== fbaA (Fructose-bisphosphate aldolase) in Citrobacter rodentium [D2TTN5] ==

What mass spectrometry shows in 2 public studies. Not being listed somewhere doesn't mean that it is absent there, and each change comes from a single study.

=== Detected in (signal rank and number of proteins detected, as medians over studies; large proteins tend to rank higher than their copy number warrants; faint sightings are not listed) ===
colon epithelium (Mus musculus with Citrobacter rodentium); #3000 of 6300 (1 study)

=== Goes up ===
EpCAM+ colonic epithelial cells sorted from distal colon of C57BL/6 mice; wild-type C. rodentium-attached cells (6 dpi) vs uninfected: 34x (n=3)
EpCAM+ colonic epithelial cells sorted from distal colon of C57BL/6 mice; CRM12 C. rodentium-attached cells (6 dpi) vs uninfected: 9.4x (n=3)
EpCAM+ colonic epithelial cells sorted from distal colon of C57BL/6 mice; C. rodentium-attached vs non-attached cells, wild-type infection at 6 dpi: 11x (n=3)
EpCAM+ colonic epithelial cells sorted from distal colon of C57BL/6 mice; C. rodentium-attached vs non-attached cells, CRM12 infection at 6 dpi: 3.7x (n=3)